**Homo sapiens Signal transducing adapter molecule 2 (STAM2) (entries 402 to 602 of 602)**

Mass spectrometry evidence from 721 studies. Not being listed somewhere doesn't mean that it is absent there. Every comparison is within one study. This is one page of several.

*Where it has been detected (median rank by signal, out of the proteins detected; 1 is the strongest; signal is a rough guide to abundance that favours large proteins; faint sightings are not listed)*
  TT cells: rank 4200 of 8100 (1 study)
  KM12 cells: rank 3500 of 5500 (2 studies, 2600 to 4300)
  Jurkat cells: rank 4100 of 7500 (9 studies, middle half 3800 to 4300)
  Huh7 cells (Homo sapiens with MERS coronavirus): rank 3900 of 6900 (1 study)
  iPSC-derived cortical neurons: rank 3500 of 5500 (2 studies, 2800 to 4200)
  valve interstitial cells: rank 4100 of 7600 (1 study)
  patient-derived tumoroids: rank 3900 of 6600 (1 study)
  A549-ACE2 cells (Homo sapiens with Severe acute respiratory syndrome-related coronavirus): rank 3600 of 5700 (1 study)
  iPSC-derived endothelial cells: rank 3900 of 6700 (1 study)
  LGG275 astrocytoma cells: rank 3500 of 5300 (1 study)
  Flp-In T-REx 293 cells: rank 4400 of 8300 (1 study)
  A673 cells: rank 3800 of 6300 (1 study)
  Burkitt lymphoma tumor: rank 3300 of 4900 (1 study)
  MFM223 and MDA-MB-231 cells: rank 4000 of 6900 (1 study)
  Calu-3 cells (Homo sapiens with Severe acute respiratory syndrome coronavirus 2): rank 4100 of 7400 (3 studies, 2400 to 4700)
  OCI-AML3 cells: rank 3500 of 5200 (2 studies, 2800 to 4100)
  Huh7 cells (Homo sapiens with SARS coronavirus): rank 3900 of 6500 (1 study)
  myotubes: rank 3300 of 4800 (1 study)
  MEG-01 cells: rank 4100 of 7400 (1 study)
  exocrine pancreas parenchyma: rank 3700 of 5900 (1 study)
  Caco-2 cells (Homo sapiens with Severe acute respiratory syndrome coronavirus 2): rank 3800 of 6300 (2 studies, 2800 to 4900)
  AMO-1 cells: rank 3500 of 5300 (1 study)
  MOLT-4 cells: rank 3800 of 6100 (1 study)
  anterior lens capsule: rank 3600 of 5500 (1 study)
  Hep3B2.1-7 cells: rank 3900 of 6600 (1 study)
  HAP1 cells: rank 4100 of 7400 (6 studies, 3700 to 5600)
  HEK293 cells: rank 4100 of 7200 (24 studies, middle half 3000 to 4500)
  A549 cells (Homo sapiens with Influenza B virus): rank 3500 of 5300 (1 study)
  MelJuSo cells: rank 4000 of 6700 (1 study)
  jejunal enteroids: rank 4000 of 6700 (1 study)
  SW620 cells: rank 4000 of 6800 (3 studies, 3800 to 4500)
  T cells: rank 3500 of 5100 (1 study)
  AML cells: rank 3800 of 6000 (3 studies, 1200 to 4200)
  cultured adipocytes: rank 3800 of 6000 (1 study)
  A549 cells (Homo sapiens with Human adenovirus C serotype 5): rank 3700 of 5600 (1 study)
  cervical squamous cell carcinoma cells: rank 3900 of 6300 (1 study)
  brain organoids (Homo sapiens with Oropouche virus): rank 3600 of 5200 (1 study)
  Ewing sarcoma xenograft tumors (Homo sapiens with Mus musculus): rank 3700 of 5600 (1 study)
  astrocytes (Homo sapiens with Severe acute respiratory syndrome coronavirus 2): rank 3700 of 5600 (1 study)
  U1 cells (Homo sapiens with Human immunodeficiency virus 1): rank 4000 of 6400 (1 study)
  astrocytes (Homo sapiens with Human immunodeficiency virus 1 with Severe acute respiratory syndrome coronavirus 2): rank 3700 of 5600 (1 study)
  induced pluripotent stem cells: rank 4400 of 7900 (4 studies, 3700 to 5100)
  CD34+ hematopoietic stem/progenitor cells: rank 4200 of 7000 (1 study)
  SNU-423 cells: rank 4100 of 6600 (1 study)
  OVCAR-8 cells: rank 4000 of 6300 (2 studies, 3700 to 4400)
  T-REx-293 cells: rank 4300 of 7100 (2 studies, 3600 to 4900)
  left atrium: rank 3700 of 5300 (1 study)
  BT-549 cells: rank 4300 of 7000 (3 studies, 3000 to 4700)
  iPSC-derived cardiomyocytes: rank 4100 of 6400 (4 studies, 3600 to 5200)
  naive T cells: rank 3800 of 5400 (1 study)
  TEX cells: rank 4200 of 6800 (1 study)
  Calu-3 cells: rank 4500 of 7400 (2 studies, 4000 to 5000)
  telencephalic organoids: rank 4000 of 5900 (1 study)
  PL-21 cells: rank 4000 of 5700 (1 study)
  SD-1 cells: rank 3900 of 5700 (1 study)
  fibroblasts (Homo sapiens with Human betaherpesvirus 5): rank 4300 of 6900 (1 study)
  prostate cancer organoids: rank 4500 of 7100 (1 study)
  mesangial cells: rank 4600 of 6800 (1 study)
  T-ALL cells: rank 4800 of 7500 (1 study)
  KBM-7 cells: rank 5000 of 7500 (1 study)
  KYSE-270 cells: rank 5500 of 8300 (1 study)

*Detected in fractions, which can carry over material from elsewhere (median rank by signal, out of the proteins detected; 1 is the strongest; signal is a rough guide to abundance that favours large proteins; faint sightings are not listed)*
  ARPE-19 cells, extracellular vesicles: rank 160 of 1700 (1 study)
  A549 cells, culture medium: rank 200 of 1400 (1 study)
  brain white matter, myelin: rank 500 of 4600 (1 study)
  BxPC-3 cells, culture medium: rank 560 of 2600 (1 study)
  HEK293T cells, extracellular vesicles: rank 710 of 3400 (2 studies, 620 to 800)
  iPSC-derived astrocytes, extracellular vesicles: rank 680 of 2700 (1 study)
  fibroblasts, cytosol: rank 1100 of 6100 (1 study)
  fibroblasts, cytosol (Homo sapiens with Murine respirovirus): rank 1200 of 5900 (1 study)
  fibroblasts, organelles (Homo sapiens with Murine respirovirus): rank 1300 of 6700 (1 study)
  fibroblasts, organelles: rank 1400 of 6700 (1 study)
  IMR-90 cells, insoluble fraction: rank 2200 of 7300 (1 study)

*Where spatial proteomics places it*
  cytoplasm: MRC-5 cells, fibroblasts
  plasma membrane (UniProt gives cytoplasm and early endosome membrane): U2OS cells, A549 cells
  cytosol, including cytoskeleton: HCC827 cells, NCI-H322 cells

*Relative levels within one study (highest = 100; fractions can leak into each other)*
  MCF7 cells 100, LCC2 cells 83, HCC70 cells 67, HCC1954 cells 60, down to BT-549 cells 38
  MCF7 cells 100, HCC1419 cells 91, T47D cells 84, HCC38 cells 73, down to SUM149PT cells 57
  MDA-MB-453 cells 100, MDA-MB-468 cells 92, MDA-MB-231 cells 78, HCC1937 cells 62, down to SUM185PE cells 47
  foreskin fibroblasts 100, induced pluripotent stem cells 27, embryoid bodies 26
  RKO cells 100, HT-29 cells 82, induced pluripotent stem cells 45
  foreskin fibroblasts 100, embryoid bodies 46, embryonic stem cells 42
  foreskin fibroblasts 100, embryoid bodies 52, embryonic stem cells 34
  SH-4 cells 100, SK-MEL-3 cells 86, G-361 cells 77, SK-MEL-1 cells 73, down to A375 cells 48
  COR-L24 cells 100, SU.86.86 cells 51, TT cells 40, KYSE-270 cells 15
  fractions of trophectoderm stem cells: extracellular vesicles 100, whole 44, nanovesicles 42
  CAL-33 cells 100, SK-N-AS cells 84, HEK293T cells 48, Jurkat cells 42
  RPE1 cells 100, U2OS cells 81, HCT116 cells 48, HEK293T cells 40
  SNU-387 cells 100, HLE cells 52, Huh7 cells 36, PH5CH hepatocytes 33, down to HuH-1 cells 17
  NCI-H2030 cells 100, MCF7 cells 90, SK-MEL-2 cells 62, A431 cells 59, down to Jurkat cells 31
  SW1990 cells 100, HPAC cells 68, PANC-1 cells 64, AsPC-1 cells 62, down to MIA PaCa-2 cells 32
  SNU-387 cells 100, HLE cells 53, PH5CM-LTb1 cells 47, PH5CH-LTm cells 46, down to HuH-1 cells 17
  SK-OV-3 cells 100, CaOV3 cells 63, ES-2 cells 58, JHOC-5 cells 52, down to NIH:OVCAR-3 cells 22
  fractions of neural stem cells: cytosol 100, whole 88, nucleus 46
  fractions of MDA-MB-231 cells: small extracellular vesicles 100, blebbisomes 63, motile vesicles 36, large extracellular vesicles 22

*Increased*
  10-week cortical organoids differentiated from human induced pluripotent stem cells vs human induced pluripotent stem cells (UCLiOO017-A-1 line); cortical organoids (IDMA medium) vs undifferentiated iPSCs: 2.4x (n=3)
  10-week cortical organoids differentiated from human induced pluripotent stem cells vs human induced pluripotent stem cells (UCLiOO017-A-1 line); cortical organoids (BrainPhys medium) vs undifferentiated iPSCs: 1.8x (n=3)
  cultured human cells; STM METTL3 inhibitor vs DMSO: 1.3x (n=4)
  normal human dermal fibroblasts cultured in vitro; conversion into adipocyte-like cells vs non-converted fibroblasts: 1.5x (n=6)
  embryoid bodies differentiated from human HS980 embryonic stem cells vs human HS980 embryonic stem cells; embryoid body differentiation vs undifferentiated stem cells: 1.5x (n=3)
  human HL-60 acute myeloid leukemia cells; venetoclax-azacitidine resistant subline vs parental: 1.5x (n=4)
  induced hepatocytes differentiated from human iPSCs in culture vs human induced pluripotent stem cells; induced hepatocytes vs iPSCs, both control: 2.5x (n=5)
  H9 human embryonic stem cells differentiating into induced neurons by NGN2 induction; day 6 vs day 0 of neuronal differentiation: 1.3x (n=2)
  H9 human embryonic stem cells differentiating into induced neurons by NGN2 induction; day 8 vs day 0 of neuronal differentiation: 2x (n=2)
  H9 human embryonic stem cells differentiating into induced neurons by NGN2 induction; day 10 vs day 0 of neuronal differentiation: 2.5x (n=2)
  H9 human embryonic stem cells differentiating into induced neurons by NGN2 induction; day 12 vs day 0 of neuronal differentiation: 2x (n=2)
  human iPSC-derived cells carrying doxycycline-inducible NGN2, cultured feeder-free; day 14 of neuronal induction vs undifferentiated iPSCs: 1.5x (n=3)
  human iPSC-derived cardiomyocytes; day 60 vs day 5 of maturation, cTnC D65A mutant: 5x (n=3)
  human iPSC-derived endothelial cells vs human induced pluripotent stem cells; iPSC-derived endothelial cells (day 21) vs undifferentiated iPSCs: 4.1x (n=3)
  human induced pluripotent stem cells differentiated into keratinocytes in culture; day 17 of differentiation vs day 0: 2.3x (n=5)
  human KOLF2.1J iPSCs differentiated into neurons in culture; day 10 of neuronal differentiation vs undifferentiated iPSCs: 2.1x (n=5)
  human KOLF2.1J iPSCs differentiated into neurons in culture; day 14 of neuronal differentiation vs undifferentiated iPSCs: 1.9x (n=5)
  human KOLF2.1J iPSCs differentiated into neurons in culture; day 21 of neuronal differentiation vs undifferentiated iPSCs: 1.9x (n=5)
  human KOLF2.1J iPSCs differentiated into neurons in culture; day 28 of neuronal differentiation vs undifferentiated iPSCs: 1.6x (n=5)
  human Ff-I01 iPSCs differentiated into hepatocyte-like cells in 2D culture; day 11 of differentiation vs day 0 iPSCs: 1.4x (n=3)
  human Ff-I01 iPSCs differentiated into hepatocyte-like cells in 2D culture; day 13 of differentiation vs day 0 iPSCs: 1.9x (n=3)
  human Ff-I01 iPSCs differentiated into hepatocyte-like cells in 2D culture; day 17 of differentiation vs day 0 iPSCs: 1.8x (n=2)
  human Ff-I01 iPSCs differentiated into hepatocyte-like cells in 2D culture; day 21 of differentiation vs day 0 iPSCs: 2.3x (n=3)
  human jejunal enteroids derived from adult stem cells; apical-out suspension culture vs Matrigel culture, both in differentiation medium for 6 days: 2.4x (n=4)
  lysosomes isolated by Lyso-IP from human K562 CRISPRi cells (total lysosomal extract); ATP6V1E1 knockdown vs non-targeting control: 1.4x (n=3)
  human MCF10A cells; TGF-β1 (10 days) vs untreated: 1.6x (n=2)
  human PC3 prostate cancer cells vs human RWPE-1 benign prostate epithelial cells; PC3 prostate cancer cells vs benign RWPE-1 cells, both in MEM: 1.6x (n=3)
  human ReNcell neural stem cells differentiated into neurons; day 3 vs day 0 of neuronal induction, 2D culture: 1.4x (n=2)
  human ReNcell neural stem cells differentiated into neurons; day 8 vs day 0 of neuronal induction, 2D culture: 1.8x (n=2)
  human ReNcell neural stem cells differentiated into neurons; day 18 vs day 0 of neuronal induction, 2D culture: 1.5x (n=2)
  human ReNcell neural stem cells differentiated into neurons; day 8 vs day 0 of neuronal induction, 3D culture: 1.3x (n=2)
  human SEM B-cell acute lymphoblastic leukemia cells carrying an auxin-inducible degron on CTCF; CTCF degradation by IAA (48 h) vs untreated: 1.3x (n=3)
  human SH-SY5Y neuroblastoma cells; differentiated vs undifferentiated, wild type: 1.5x (n=3)
  human SH-SY5Y neuroblastoma cells; FT671 vs DMSO, undifferentiated: 1.7x (n=3)
  full-thickness skin biopsies from leg wounds of healthy older adults; 2 days after wounding vs 1 day after wounding: 1.4x (n=14)
  full-thickness skin biopsies from leg wounds of healthy older adults; 7 days after wounding vs 1 day after wounding: 1.3x (n=14)
  culture supernatant of human THP-1 cells; TNF plus cycloheximide (24 h) vs before treatment: quantified only in 24 h (n=4)
  human U1 promonocytic cells latently infected with HIV-1; prostratin vs untreated: 1.3x (n=3)
  culture supernatant of human U937 cells; TNF plus Smac mimetic plus IDN-6556 (7 h) vs untreated: quantified only in necroptosis 7h (n=4)

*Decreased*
  human 22Rv1 prostate cancer cells vs human RWPE-1 benign prostate epithelial cells; 22Rv1 prostate cancer cells vs benign RWPE-1 cells, both in MEM: 2.4x (n=3)
  human A549 lung carcinoma cells (lysate); actinomycin D + nutlin-3a vs untreated: 1.5x (n=3)
  primary B cells isolated from human peripheral blood and cultured; EBV infection (4 days) vs uninfected: 1.4x (n=3)
  primary B cells isolated from human peripheral blood and cultured; EBV infection (7 days) vs uninfected: 1.4x (n=3)
  adipocytes differentiated in culture from stromal vascular fraction cells of human subcutaneous adipose tissue; rosiglitazone vs solvent control: 1.6x (n=7)
  frontal cortex tissue homogenates from human donors; Alzheimer's disease (Braak 4-6) vs non-demented controls (Braak 0-3): 1.7x (n=30)
  frontal cortex tissue homogenates from human donors; cerebral amyloid angiopathy vs non-demented controls (Braak 0-3): 1.6x (n=5)
  human HEK293 wild-type cells; hypoxia (1% O2, 1 week) vs normoxia (21% O2): 1.5x (n=3)
  extracellular vesicles from human HEK-293T cells; TSPAN2 overexpression vs CD63 overexpression: 1.9x (n=3)
  human HT-1080 fibrosarcoma cells; RSL3 vs vehicle (DMSO): 1.4x (n=3)
  human induced pluripotent stem cells 201B7 vs human dermal fibroblasts HDF1388 in culture; iPSC 201B7 vs parental dermal fibroblasts: 5.4x (n=3)
  human K029A melanoma cells; chronic BRAF-inhibitor resistant vs parental, both DMSO-treated: 1.4x (n=3)
  human K562 chronic myeloid leukemia cells and their imatinib-resistant derivative ImR; imatinib-resistant ImR vs parental K562, both drug-free: 1.5x (n=4)
  immortalized human KM155C25 skeletal muscle satellite cells; differentiation day 3 (72 h) vs proliferating myoblasts (day -1): 1.3x (n=3)
  immortalized human KM155C25 skeletal muscle satellite cells; differentiation day 4 (96 h) vs proliferating myoblasts (day -1): 1.3x (n=3)
  WHO grade I meningioma tumour tissue from patients; formalin-fixed paraffin-embedded vs fresh frozen preservation: 1.7x (n=8)
  extracellular vesicles secreted by human MOLM-14 acute myeloid leukemia cells; 100 nM crenolanib vs DMSO control: 1.4x (n=3)
  human MV4-11 leukemia cells; PROTAC 5a1 plus PROTAC 43 (100 nM each, 5 h) vs DMSO: 1.5x (n=4)
  PMA-differentiated human THP-1 macrophages; MVA infection (12 h) vs mock-infected (12 h): 1.3x (n=2)
  tissue-engineered human veins; reconditioning with whole blood vs decellularized: 1.4x (n=15)

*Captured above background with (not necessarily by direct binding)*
  BirA*-FLAG bait BioID streptavidin pull-downs from human Flp-In T-REx 293 cells; Kir2.1 wild-type BioID vs transmembrane control BioID: 8.3x (n=3)
  BirA*-FLAG bait BioID streptavidin pull-downs from human Flp-In T-REx 293 cells; Kir2.1 Δ314-315 mutant BioID vs transmembrane control BioID: 26x (n=3)
  streptavidin pull-downs of APEX2-biotinylated proteins from human HEK293 Flp-In cells; DOR-APEX2 pull-down vs cytoplasmic GFP-APEX2 pull-down, both with non-targeting siRNA: 2.3x (n=3)
  Strep-Tactin pull-downs from human HEK293T cell lysate; ubiquitin pull-down vs empty beads: 3.7x (n=3)
  streptavidin pull-downs of biotinylated proteins from human HEK293T cells; APEX2-HspB2 with equimolar HspB3 vs APEX2-NLS control: 3.4x (n=2)
  streptavidin pull-downs of APEX2-biotinylated proteins from human HEK293T cells; late endosome/lysosome APEX2 (LAMTOR1) vs cytosolic APEX2 (NES): 2.5x (n=3)
  streptavidin BioID pull-downs from human LX-2 hepatic stellate cells; BirA-TAZ pull-down vs BirA empty: quantified only in BirA-TAZ (n=3)
  RIME pull-downs from human MCF7 cells; anti-ER pull-down vs rabbit IgG, both Nutlin-treated: quantified only in ER Nutlin (n=4)
  streptavidin pull-downs of biotinylated proteins from human MRC-5/hTERT lung fibroblasts expressing TurboID fusions; IFNAR1-TurboID vs Lyn11-GFP-TurboID, no IFN-α2: quantified only in IFNAR1 0 min (n=2)
  streptavidin pull-downs of biotinylated proteins from human MRC-5/hTERT lung fibroblasts expressing TurboID fusions; IFNAR1-TurboID vs Lyn11-GFP-TurboID, both with IFN-α2 for 20 min: quantified only in IFNAR1 20 min (n=3)
  streptavidin pull-downs of biotinylated proteins from human MRC-5/hTERT lung fibroblasts expressing TurboID fusions; IFNAR1-TurboID vs Lyn11-GFP-TurboID, both with IFN-α2 for 60 min: quantified only in IFNAR1 60 min (n=3)

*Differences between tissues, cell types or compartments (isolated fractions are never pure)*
  Homo sapiens; primary adipocytes vs stromal vascular fraction: 1.6x higher (n=7)
  guanidine-HCl extracts of thoracic aortic aneurysm tissue from patients; anion exchange early peak vs protein extract: 30x higher (n=3)
  guanidine-HCl extracts of thoracic aortic aneurysm tissue from patients; anion exchange late peak vs early peak: 6.9x lower (n=3)
  Homo sapiens CD4+ T cells; nucleus vs cytosol, resting cells: 4.6x lower (n=3)
  Homo sapiens CD4+ T cells; membrane/organelle fraction vs cytosol, resting cells: 3x lower (n=3)
  Homo sapiens; fibroblasts vs iPSCs: 3.7x higher (n=3)
  Homo sapiens; foreskin fibroblasts vs H9 embryonic stem cells: 2.3x higher (n=3)
  Homo sapiens; foreskin fibroblasts vs HS980 embryonic stem cells: 2.8x higher (n=3)
  Homo sapiens; HepG2 cells vs PH5CH hepatocytes: 1.6x lower (n=3)
  Homo sapiens; HT-29 cells vs iPSCs: 1.8x higher (n=3)
  Homo sapiens; KURAMOCHI vs NIHOVCAR3 cells: 1.8x higher (n=6)
  Homo sapiens; KURAMOCHI vs CAOV3 cells: 1.5x lower (n=6)
  extracellular vesicles from human MDA-MB-231 breast cancer cells; MoVes vs small EVs: 2.7x lower (n=3)
  human neural stem cells; nucleus vs whole cell input: 1.9x lower (n=4)
  human neural stem cells; nucleus vs cytosol: 2.2x lower (n=4)
  Homo sapiens; stroma vs tumor epithelium: 1.6x higher (n=15)
  Homo sapiens; PC3 vs 22RV1 cells, both vehicle controls in full medium: 2.7x higher (n=2)
  Homo sapiens; RKO cells vs iPSCs: 2.2x higher (n=3)
  Homo sapiens trophectoderm stem cells; extracellular vesicles vs whole cell lysate: 2.4x higher (n=6)

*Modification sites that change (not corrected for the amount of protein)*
  K284 ubiquitylation (GlyGly on lysine) (O75886): left atrial appendage tissue of patients undergoing cardiac valve surgery; atrial fibrillation vs sinus rhythm: 3.1x higher (n=3)
  S177 phosphorylation (O75886): human cardiac myocytes (HCM) in culture; 10% serum (10 min) vs untreated: 6.4x lower (n=4)
  S177 phosphorylation (O75886): human retinal pigment epithelial cells; okadaic acid vs untreated: 1.7x higher (n=3)
  S375 phosphorylation (O75886): human BL-2 Burkitt lymphoma cells; 30 min anti-IgM stimulation vs unstimulated, both with DMSO solvent: 1.9x higher (n=2)
  Y192 phosphotyrosine (O75886): washed blood platelets from healthy adult volunteers; CRP-XL (10 µg/ml, 5 min) vs resting: 7.5x higher (n=5)
  Y192 tyrosine phosphorylation (O75886): human DOHH2 B-cell lymphoma cells; CSK inhibitor (15 min) vs DMSO: 13x higher (n=3)
  Y192 tyrosine phosphorylation (O75886): human HBL1 B-cell lymphoma cells; CSK inhibitor (15 min) vs DMSO: 4.1x higher (n=3)
  Y192 phosphotyrosine (O75886): human TMD8 lymphoma cells expressing BTK; BTK L528W vs wild-type BTK, both DMSO-treated: 2x higher (n=2)
  Y192 phosphotyrosine (O75886): human TMD8 lymphoma cells expressing BTK; pirtobrutinib vs DMSO in wild-type BTK cells: 2.7x higher (n=2)
  Y192 phosphotyrosine (O75886): human TMD8 lymphoma cells expressing BTK; pirtobrutinib vs DMSO in BTK L528W cells: 2.1x higher (n=3)
  Y192 tyrosine phosphorylation (O75886): human TMD8 B-cell lymphoma cells expressing analog-sensitive CSK-T266G; 3-IB-PP1 (15 min) vs DMSO: 12x higher (n=2)
  Y192 tyrosine phosphorylation (O75886): human TMD8 B-cell lymphoma cells expressing analog-sensitive CSK-T266G; 3-IB-PP1 (120 min) vs DMSO: 1.8x higher (n=2)
  Y291 phosphorylation (O75886): human BL-2 Burkitt lymphoma cells; 30 min anti-IgM stimulation vs unstimulated, both with DMSO solvent: 4.5x higher (n=2)
  Y371 phosphorylation (O75886): human BL-2 Burkitt lymphoma cells; 30 min anti-IgM stimulation vs unstimulated, both with DMSO solvent: 1.8x higher (n=2)
  Y374 phosphorylation (O75886): human BL-2 Burkitt lymphoma cells; 30 min anti-IgM stimulation vs unstimulated, both with DMSO solvent: 1.6x higher (n=2)
  Y374 phosphotyrosine (O75886): human TMD8 lymphoma cells expressing BTK; BTK L528W vs wild-type BTK, both DMSO-treated: 2.7x higher (n=2)
  Y374 phosphotyrosine (O75886): human TMD8 lymphoma cells expressing BTK; pirtobrutinib vs DMSO in wild-type BTK cells: 1.5x higher (n=2)
  Y374 tyrosine phosphorylation (O75886): human TMD8 B-cell lymphoma cells expressing analog-sensitive CSK-T266G; 3-IB-PP1 (15 min) vs DMSO: 8.8x higher (n=2)